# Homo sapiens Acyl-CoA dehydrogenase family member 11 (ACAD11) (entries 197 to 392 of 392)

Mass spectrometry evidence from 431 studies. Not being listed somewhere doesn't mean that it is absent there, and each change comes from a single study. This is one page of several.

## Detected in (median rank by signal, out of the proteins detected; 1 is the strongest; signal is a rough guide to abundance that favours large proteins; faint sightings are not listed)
  SK-N-BE(2) cells | no. 4800 of 7600 (1 study)
  Hep3B2.1-7 cells | no. 4500 of 6600 (1 study)
  T47D cells | no. 4600 of 6900 (1 study)
  MDA-MB-231 cells | no. 5100 of 8300 (4 studies, 2600 to 6000)
  giant cell tumor of bone cells | no. 4700 of 7000 (1 study)
  Ishikawa cells | no. 4600 of 6800 (1 study)
  hTERT RPE-1 cells | no. 4700 of 7100 (1 study)
  osteosarcoma cells | no. 4700 of 7100 (1 study)
  Mast97 cells | no. 5300 of 8700 (1 study)
  A549-hACE2 cells | no. 4600 of 6700 (1 study)
  U-87 MG cells | no. 5100 of 7900 (2 studies, 4700 to 5400)
  A549-hACE2 cells (Homo sapiens with Severe acute respiratory syndrome coronavirus 2) | no. 4700 of 6700 (1 study)
  HMy2.C1R cells | no. 5000 of 7700 (1 study)
  HT-29 cells | no. 5300 of 8300 (2 studies, 4400 to 6200)
  MD55A3 cells | no. 5100 of 7700 (1 study)
  hESC-derived organoids | no. 4900 of 7200 (1 study)
  iPSC-derived cardiomyocytes | no. 6100 of 11000 (1 study)
  HFFF-TERT fibroblasts (Homo sapiens with human cytomegalovirus) | no. 5000 of 7300 (1 study)
  HUVEC | no. 5200 of 7700 (2 studies, 3800 to 6500)
  SU.86.86 cells | no. 5300 of 7900 (1 study)
  LS180 cells | no. 6200 of 11000 (1 study)
  lentoid bodies | no. 5500 of 8700 (1 study)
  LP-1 cells | no. 5600 of 8100 (1 study)
  SK-MEL-2 cells | no. 5600 of 8000 (1 study)
  MAST109 cells | no. 5900 of 8700 (1 study)
  KCNR cells | no. 5900 of 8700 (1 study)
  lung | no. 6600 of 9800 (2 studies, 6100 to 7200)

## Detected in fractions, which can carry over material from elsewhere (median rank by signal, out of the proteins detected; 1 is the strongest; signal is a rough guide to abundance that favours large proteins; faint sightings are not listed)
  liver, low-speed pellet | no. 230 of 3600 (1 study)
  retinal pigment epithelium, mitochondria-enriched fraction | no. 360 of 4100 (1 study)
  HEK293T cells, SEC61b-positive ER membrane vesicles | no. 240 of 1700 (1 study)
  cerebral cortex, sarkosyl-insoluble fraction | no. 260 of 1800 (1 study)
  adipocytes, mitochondria | no. 280 of 2000 (1 study)
  liver, microsomes | no. 460 of 3800 (1 study)
  HEK293T cells, microsomes | no. 590 of 5600 (1 study)
  glomerulus, extracellular matrix-enriched fraction | no. 260 of 1100 (1 study)
  kidney tubulointerstitium, cellular fraction | no. 510 of 2000 (1 study)
  kidney tubulointerstitium, extracellular matrix-enriched fraction | no. 460 of 1500 (1 study)
  Caco-2 cells, membranes | no. 680 of 2600 (1 study)
  HEK293T cells, REEP5-positive ER membrane vesicles | no. 840 of 3700 (1 study)
  HEK293T cells, mitochondria | no. 760 of 2700 (1 study)
  fibroblasts, organelles | no. 1600 of 6700 (1 study)
  engineered vascular tissue, ECM-enriched extract (guanidine) | no. 1900 of 7800 (1 study)
  fibroblasts, organelles (Homo sapiens with Murine respirovirus) | no. 1700 of 6700 (1 study)

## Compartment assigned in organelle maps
  peroxisome | Flp-In 293 cells, MRC-5 cells, fibroblasts, U2OS cells, liver, HEK293 cells, SGBS adipocytes, iPSC-CMs, CFBE41o- cells

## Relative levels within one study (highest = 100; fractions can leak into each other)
  soft tissue cancer cell lines 100, biliary tract cancer cell lines 90, kidney cancer cell lines 69, thyroid cancer cells 66, down to bone cancer cell lines 30
  BT-549 cells 100, MCF7 cells 79, HCC1569 cells 55, HCC1937 cells 52, down to HCC1954 cells 31
  T47D cells 100, HCC38 cells 83, HCC1419 cells 77, MDA-MB-157 cells 71, down to SUM149PT cells 47
  HCC2157 cells 100, BT-549 cells 89, HCC1599 cells 50, MDA-MB-453 cells 44, down to MDA-MB-468 cells 33
  hepatocytes 100, Kupffer cells 7, hepatic stellate cells 1, liver sinusoidal endothelial cells 1
  foreskin fibroblasts 100, induced pluripotent stem cells 38, embryoid bodies 37
  A375 cells 100, G-361 cells 77, RPMI-7951 cells 58, SH-4 cells 47, down to SK-MEL-1 cells 14
  CCRF-SB cells 100, COG-LL-356h cells 75, TMD5 cells 37, NALM-16 cells 36, down to COG-LL-394h cells 7
  KYSE-270 cells 100, TT cells 56, SU.86.86 cells 42, COR-L24 cells 21
  Caco-2 cells membranes 100, PNT2 cells membranes 20
  HEK293T cells 100, SK-N-AS cells 35, CAL-33 cells 23
  adipocytes 100, white adipose tissue 70, stromal vascular fraction 23
  HEK293T cells 100, RPE1 cells 52, HCT116 cells 46, U2OS cells 21
  PLC/PRF/5 cells 100, HuH-6 cells 87, Huh7 cells 82, HepG2 cells 63, down to HLF cells 5
  MIA PaCa-2 cells 100, PANC-1 cells 36, SW1990 cells 17, AsPC-1 cells 11, down to HPAC cells 1
  RKO cells 100, HEK293 cells 16, HepG2 cells 9, K562 cells 4, down to A549 cells 1
  PLC/PRF/5 cells 100, Huh-6 cells 87, Huh7 cells 82, HepG2 cells 63, down to PH5CH-LTm cells 2
  fractions of HEK293T cells: REEP5-positive ER membrane vesicles 100, microsomes 34, whole 14
  fractions of HEK293T cells: SEC61b-positive ER membrane vesicles 100, microsomes 66, whole 26

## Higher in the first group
  human 1BR3-hTERT immortalized fibroblasts; 6 Gy irradiation (48 h) vs untreated, in PBRM1 knockout cells: 2x (n=2)
  human A549 lung adenocarcinoma cells; bleomycin (60 ug/mL, 72 h) vs DMSO control: 1.9x (n=5)
  human A549 lung carcinoma cells; cisplatin vs dimethylformamide vehicle: 1.7x (n=5)
  primary B cells isolated from human peripheral blood and cultured; EBV infection (28 days) vs uninfected: 2x (n=3)
  differentiated epithelial cells of human colon organoids grown in vitro vs stem cells of human colon organoids grown in vitro; differentiated cells vs stem cells: 1.8x (n=3)
  human neocortex-derived neuroepithelial stem cell cultures; 120 days of differentiation vs undifferentiated stem cells: 2.5x (n=2)
  adipocytes differentiated in culture from stromal vascular fraction cells of human subcutaneous adipose tissue; rosiglitazone vs solvent control: 4.6x (n=7)
  human H460 lung cancer cells; TM9SF2 knockdown vs non-targeting shRNA control: 2.4x (n=3)
  human HCC827 lung adenocarcinoma cells; gefitinib-resistant HCC827/GR vs parental HCC827: 2.4x (n=3)
  human HEK293 cells; MRPS27 knockout vs wild type: 3.1x (n=4)
  human HEK293T cells; DMAC1 knockout vs wild type: 1.7x (n=3)
  human HEK293T cells; NDUFA8 knockout vs wild type: 1.5x (n=3)
  human HEK293T cells; NDUFAF4 knockout vs wild type: 1.5x (n=3)
  human HEK293T cells; NDUFB10 knockout vs wild type: 1.6x (n=3)
  human HEK293T cells; ATP5PD knockout vs wild type: 1.7x (n=3)
  human HMC3 microglial cells; Torin2 (24 h) vs DMSO: 1.6x (n=3)
  human Hs578T breast cancer cells; CD44 siRNA knockdown vs control: 1.3x (n=3)
  human HT29 colorectal cancer cells; PHD2 and GSTP1 double knockout vs control: 1.7x (n=3)
  NP-40-insoluble fraction of human IMR90 lung fibroblasts; replicative senescent vs proliferative: 1.8x (n=4)
  NP-40-insoluble fraction of human IMR90 lung fibroblasts; replicative senescent vs proliferative, both ATP-supplemented: 1.9x (n=4)
  total lysate of human IMR90 lung fibroblasts; replicative senescent vs proliferative: 1.7x (n=4)
  proliferative early-passage human IMR90 lung fibroblasts; Inflachromene (5 days) vs untreated: 2.2x (n=3)
  proliferative early-passage human IMR90 lung fibroblasts; serum starvation (0.01% FBS, 1 day) vs complete medium: 1.9x (n=3)
  human IMR90 lung fibroblasts; replicative senescence vs proliferative cells: 1.8x (n=4)
  human IMR90 lung fibroblasts; replicative senescence vs proliferative: 1.7x (n=4)
  human IMR90 lung fibroblasts; replicative senescence vs proliferative, both treated with 8 uM Bortezomib for 4 h: 1.6x (n=4)
  induced hepatocytes differentiated from human iPSCs in culture vs human induced pluripotent stem cells; induced hepatocytes vs iPSCs, both control: quantified only in iHep control (n=5)
  human induced pluripotent stem cells differentiated into keratinocytes in culture; passage 0 vs day 17 of differentiation: 1.6x (n=5)
  human Ff-I01 iPSCs differentiated into hepatocyte-like cells in 2D culture; day 9 of differentiation vs day 0 iPSCs: 1.3x (n=3)
  human Ff-I01 iPSCs differentiated into hepatocyte-like cells in 2D culture; day 11 of differentiation vs day 0 iPSCs: 2.2x (n=3)
  human Ff-I01 iPSCs differentiated into hepatocyte-like cells in 2D culture; day 13 of differentiation vs day 0 iPSCs: 5x (n=3)
  human Ff-I01 iPSCs differentiated into hepatocyte-like cells in 2D culture; day 17 of differentiation vs day 0 iPSCs: 13x (n=2)
  human Ff-I01 iPSCs differentiated into hepatocyte-like cells in 2D culture; day 21 of differentiation vs day 0 iPSCs: 15x (n=3)
  human jejunal enteroids derived from adult stem cells; apical-out suspension culture vs Matrigel culture, both in differentiation medium for 6 days: 3.7x (n=4)
  human K562 chronic myeloid leukemia cells and their imatinib-resistant derivative ImR; imatinib-resistant ImR vs parental K562, both drug-free: 2.1x (n=4)
  immortalized human KM155C25 skeletal muscle satellite cells; differentiation day 3 (72 h) vs proliferating myoblasts (day -1): 1.4x (n=3)
  immortalized human KM155C25 skeletal muscle satellite cells; differentiation day 4 (96 h) vs proliferating myoblasts (day -1): 1.6x (n=3)
  fresh-frozen tumour tissue from patients with liver or bile duct cancers; hepatocellular carcinoma vs intrahepatic cholangiocarcinoma on normal liver: 7x (n=6)
  human LNCaP cells; compound T (48 h) vs DMSO: 1.8x (n=3)
  human MDA-MB-231 breast cancer cells; palbociclib (7 days) vs DMSO, in serum-containing medium: 2x (n=2)
  human MDA-MB-231 breast cancer cells; palbociclib (7 days) vs DMSO, serum-free medium for the last 24 h: 1.9x (n=3)
  human OE33 oesophageal adenocarcinoma cells; radioresistant OE33R vs parental radiosensitive OE33P: 1.7x (n=4)
  human OMM2.5 uveal melanoma cells expressing Cas9 with a doxycycline-inducible CDS2 sgRNA; doxycycline-induced CDS2 knockout vs DMSO vehicle: 1.7x (n=3)
  human pancreatic ductal adenocarcinoma cells; JWJ-01-306 (5 days) vs DMSO: 1.8x (n=3)
  human PaTu-8902 pancreatic cancer cells; 500 nM brequinar (7 days) vs DMSO: 1.7x (n=3)
  human PaTu-8902 pancreatic cancer cells; 5 uM brequinar (7 days) vs DMSO: 1.8x (n=3)
  human PaTu-8988T pancreatic cancer cells; 5 uM brequinar (24 h) vs DMSO: 1.3x (n=3)
  human PC3 cells; compound T (48 h) vs DMSO: 1.7x (n=3)
  human PC-3 prostate cancer cells; β-boswellic acid (50 µM, 48 h) vs untreated: 1.6x (n=3)
  human RC-K8 lymphoma cell clones; ZNF217 knockout vs wild type: 3x (n=4)
  human ReNcell neural stem cells differentiated into neurons; day 8 vs day 0 of neuronal induction, 2D culture: 2x (n=2)
  human ReNcell neural stem cells differentiated into neurons; day 18 vs day 0 of neuronal induction, 2D culture: 2.3x (n=2)
  human ReNcell neural stem cells differentiated into neurons; day 8 vs day 0 of neuronal induction, 3D culture: 1.7x (n=2)
  human ReNcell neural stem cells differentiated into neurons; day 18 vs day 0 of neuronal induction, 3D culture: 2x (n=2)
  human RPE1 cells arrested in G1 with palbociclib; palbociclib 6 days vs 2 days: 1.6x (n=3)
  human RPE1 cells arrested in G1 with palbociclib; palbociclib alone (enlarged) vs palbociclib plus Torin1 for 6 days: 1.7x (n=3)
  human RPE1 cells arrested in G1 with palbociclib; enlarged cells vs contact-inhibited cells, both in palbociclib for 6 days: 1.6x (n=3)
  human SEM B-cell acute lymphoblastic leukemia cells carrying an auxin-inducible degron on CTCF; CTCF degradation by IAA (48 h) vs untreated: 1.4x (n=3)
  in vitro differentiated human SGBS adipocytes; rosiglitazone vs DMSO (8 days): 2.1x (n=3)
  in vitro differentiated human SGBS adipocytes; 10 µM TBBPS vs DMSO (8 days): 1.8x (n=4)
  in vitro differentiated human SGBS adipocytes; 10 µM TCBPS vs DMSO (8 days): 1.7x (n=4)
  human SH-SY5Y neuroblastoma cells; FT671 vs DMSO, undifferentiated: quantified only in Undiff FT671 (n=3)
  human SH-SY5Y neuroblastoma cells; retinoic acid in 10% FBS for 6 days vs undifferentiated: 2.9x (n=3)
  human SH-SY5Y neuroblastoma cells; retinoic acid then retinoic acid plus TPA in 10% FBS for 6 days vs undifferentiated: 3x (n=3)
  human SH-SY5Y neuroblastoma cells; retinoic acid in 3% FBS for 6 days vs undifferentiated: 2.2x (n=3)
  human SH-SY5Y neuroblastoma cells; retinoic acid then retinoic acid plus TPA in 3% FBS for 6 days vs undifferentiated: 2.9x (n=3)
  human SH-SY5Y neuroblastoma cells; differentiation for 10 days vs undifferentiated, wild type: 2.3x (n=3)
  human SK-MEL-2 melanoma cells; CDS2 knockout vs control sgRNA: 1.5x (n=4)
  PMA-differentiated human THP-1 macrophages vs human THP-1 cells; PMA-differentiated M0 macrophages vs undifferentiated THP-1 monocytes: quantified only in M0 (n=3)
  human naive pluripotent stem cells differentiated in 2D culture toward trophectoderm; 2% DMSO vs N2B27 medium without DMSO: 2x

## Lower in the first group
  surgically resected breast tissue from patients with triple-negative breast cancer; triple-negative breast tumor vs matched adjacent non-tumor tissue: 1.5x (n=9)
  human C3A hepatocellular carcinoma cells; 3D culture vs 2D culture: 1.7x (n=3)
  human HCT116 colorectal cancer cells; BRG1 knockout after 8 months vs early time point: 1.7x (n=2)
  human FreeStyle 293-F (HEK293) suspension cells; AAV5 triple transfection (72 h) vs mock transfection: 2.6x (n=3)
  human Flp-In T-REx HEK293 cells inducibly expressing V5-FLAG-tagged GCase or empty vector; E326K GCase overexpression vs empty vector: 1.4x (n=2)
  human Flp-In T-REx HEK293 cells inducibly expressing V5-FLAG-tagged GCase or empty vector; L444P GCase overexpression vs empty vector: 1.4x (n=2)
  mitoplasts from human HEK293 cells; ATPAF1, ATPAF2 and FMC1 triple knockout vs wild type: 1.6x (n=2)
  human HEK293T cells; MLN4924 (2 µM, 24 h) vs DMSO: 1.6x (n=3)
  H9 human embryonic stem cells differentiating into induced neurons by NGN2 induction; day 6 vs day 0 of neuronal differentiation: 1.3x (n=2)
  H9 human embryonic stem cells differentiating into induced neurons by NGN2 induction; day 8 vs day 0 of neuronal differentiation: 1.7x (n=2)
  H9 human embryonic stem cells differentiating into induced neurons by NGN2 induction; day 10 vs day 0 of neuronal differentiation: 1.9x (n=2)
  H9 human embryonic stem cells differentiating into induced neurons by NGN2 induction; day 12 vs day 0 of neuronal differentiation: 2.1x (n=2)
  human induced pluripotent stem cells 201B7 vs human dermal fibroblasts HDF1388 in culture; iPSC 201B7 vs parental dermal fibroblasts: 2.4x (n=3)
  human induced pluripotent stem cells differentiated into keratinocytes in culture; day 17 of differentiation vs day 0: 2.1x (n=5)
  human iPSC-derived microglia-like cells; 1000 nM PTN vs untreated: 1.7x (n=4)
  human K029A melanoma cells; chronic BRAF-inhibitor resistant vs parental, both DMSO-treated: 1.3x (n=3)
  liver tissue from patients with hepatocellular carcinoma; hepatocellular carcinoma tumor vs adjacent non-tumor tissue: 4.7x (n=124)
  liver tissue of hepatocellular carcinoma patients; hepatocellular carcinoma tumor vs matched adjacent non-tumor tissue: 2.9x (n=8)
  formalin-fixed paraffin-embedded liver tissue from patients with hepatocellular carcinoma; lymphocyte-rich hepatocellular carcinoma vs adjacent normal tissue: 2.9x (n=13)
  RIPA-soluble protein fraction of human liver tissue; severe alcohol-related hepatitis vs healthy liver: 2.2x (n=11)
  membrane proteins from human lung adenocarcinoma cell lines; CL1-5 cell line vs CL1-0 cell line: 2x (n=3)
  human MCF7 breast cancer cells; tamoxifen-resistant (TAMR) vs parental, both serum-starved and unstimulated: quantified only in parental 0 min (n=3)
  human MCF7 breast cancer cells; tamoxifen-resistant (TAMR) cells with 4-hydroxytamoxifen vs parental cells in normal medium: 2.3x (n=3)
  human PC3 prostate cancer cells vs human RWPE-1 benign prostate epithelial cells; PC3 prostate cancer cells vs benign RWPE-1 cells, both in MEM: 2.1x (n=3)
  human RD embryonal rhabdomyosarcoma cells; STAU1 knockdown vs control: 2.3x (n=3)
  tissue-engineered human veins; reconditioning with whole blood vs decellularized: 1.8x (n=15)

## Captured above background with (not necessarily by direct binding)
  anti-HA pull-downs from human cultured cells; NDUFAF8-HA pull-down vs mock pull-down: quantified only in NDUFAF8-HA (n=4)
  anti-FLAG pull-downs from human HEK293 cells; FLAG-ACAD11 pull-down vs empty vector control pull-down: 15x (n=5)
  anti-MafB immunoprecipitates from human HEK-293 cells; MafB-transfected anti-MafB pull-down vs control pull-down: quantified only in MafB (n=3)
  immunoprecipitates from human HEK293 cells expressing mouse FAME; FAME immunoprecipitation vs negative control immunoprecipitation: 57x (n=6)
  Strep-Tactin pull-downs from human HEK293T whole cell extract; Strep-tagged ubiquitin pull-down vs empty beads: 4.8x (n=3)
  anti-GFP pull-downs from human HEK293T cells transiently expressing split-Venus fragments; FAM134C homodimer pull-down vs Venus fragments alone: quantified only in FAM134C homodimer (n=3)
  anti-GFP BiCAP pull-downs from human HEK293T cells co-expressing V1 and V2 constructs; FAM134B BiCAP pull-down vs control vector pull-down: 6.5x (n=3)
  anti-GFP BiCAP pull-downs from human HEK293T cells co-expressing V1 and V2 constructs; FAM134B BiCAP pull-down vs control vector pull-down, both with Torin 1: 14x (n=3)
  Strep/FLAG-tag pull-downs from human HEK293T cells; LCA5 pull-down vs RAF1 control pull-down, in Cas9 control cells: 2.7x (n=4)
  Strep/FLAG-tag pull-downs from human HEK293T cells; LCA5 pull-down vs RAF1 control pull-down, in TTC30B knockout cells: 4.7x (n=4)
  Strep/FLAG-tag pull-downs from human HEK293T cells; LCA5 pull-down vs RAF1 control pull-down, in TTC30A/B double knockout cells: 4.9x (n=4)
  streptavidin pull-downs of biotinylated proteins from human HEK293T cells transiently expressing APEX2 fusion proteins; GPER1-APEX2 proximity labelling vs APEX2-NES control: 2.5x (n=3)
  Strep-tactin pull-downs of DDX6-myc from transfected human HEK293T cells; DDX6-myc pull-down vs empty vector pull-down: 4.7x (n=3)
  anti-FLAG pull-downs from human HEK293T cells expressing dCas9 and a CXCR4-targeting gRNA; MCP-HSF1-VIRF2 pull-down vs unfused MCP pull-down: quantified only in HSF1-VIRF2 (n=4)
  anti-FLAG pull-downs from human HEK293T cells expressing dCas9 and a CXCR4-targeting gRNA; MCP-VIRF2-HSF1 pull-down vs unfused MCP pull-down: quantified only in VIRF2-HSF1 (n=4)
  anti-FLAG pull-downs from human HEK293T cells expressing dCas9 and a CXCR4-targeting gRNA; MCP-MLLx3-HSF1 pull-down vs unfused MCP pull-down: quantified only in MLLx3-HSF1 (n=4)
  anti-FLAG pull-downs from human HEK293T cells expressing dCas9 and a CXCR4-targeting gRNA; MCP-HSF1-BEL1 pull-down vs unfused MCP pull-down: quantified only in HSF1-BEL1 (n=4); this study has 4 more such comparisons
  anti-His pull-downs from human HEK293T Flp-In T-REx cells after DSP cross-linking and digitonin lysis; AFG3L2 E408Q-His pull-down vs cells without His-tagged bait: 2.8x (n=4)
  RIME pull-downs from human MCF-7 cells; TRIM24 pull-down vs IgG: 5.5x (n=4)
  anti-GFP pull-downs from human MDA-MB-231 breast cancer cells stably expressing GFP or GFP-PRICKLE1; GFP-PRICKLE1 pull-down vs GFP alone: quantified only in GFP-PRICKLE1 (n=2)

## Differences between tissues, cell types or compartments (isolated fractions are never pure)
  Homo sapiens A549 cells; late vs early endosomes, infected without amphotericin B: 2.4x lower (n=3)
  Homo sapiens; primary adipocytes vs stromal vascular fraction: 4.4x higher (n=7)
  extracellular vesicles isolated by density gradient from postmortem brain tissue of individuals with Alzheimer's disease; density fraction 7 (mitochondria-enriched EVs) vs fraction 4 (endo-lysosomal-enriched EVs): 5.8x higher (n=8)
  Homo sapiens; embryonic stem cells vs foreskin fibroblasts: quantified only in Fibroblasts (n=3)
  laser-microdissected epithelial cells from human fallopian tube lesions and high-grade serous carcinoma; FOXJ1-positive vs FOXJ1-negative epithelium: 2.1x higher (n=25)
  Homo sapiens; fibroblasts vs iPSCs: 2.6x higher (n=3)
  Homo sapiens; foreskin fibroblasts vs H9 embryonic stem cells: 1.4x higher (n=3)
  Homo sapiens foreskin fibroblasts; nuclear vs cytoplasmic fraction, mock-infected: 1.8x lower (n=3)
  Homo sapiens HEK293F cells; nuclear fraction vs cytoplasmic fraction: 2.6x lower (n=4)
  human HEK293T cells expressing cleavable epitope-tagged REEP5; microsomes vs cell lysate: 2.3x higher (n=3)
  human HEK293T cells expressing cleavable epitope-tagged SEC61b; microsomes vs cell lysate: 2.5x higher (n=3)
  Homo sapiens; hepatic stellate cells vs hepatocytes: 68x lower (n=3)
  Homo sapiens; HepG2 cells vs PH5CH hepatocytes: 1.7x higher (n=3)
  Homo sapiens; HUVECs vs iPSCs: 2.4x lower (n=3)
  Homo sapiens; liver sinusoidal endothelial cells vs hepatocytes: 220x lower (n=3)
  Homo sapiens; whole adipose tissue vs stromal vascular fraction: 3.1x higher (n=7)

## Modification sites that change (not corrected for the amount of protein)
  K683 acetylation (Q709F0): human HAP1 cells; HDAC3 knockout with catalytically inactive HDAC3 vs wild type: 1.5x higher (n=3)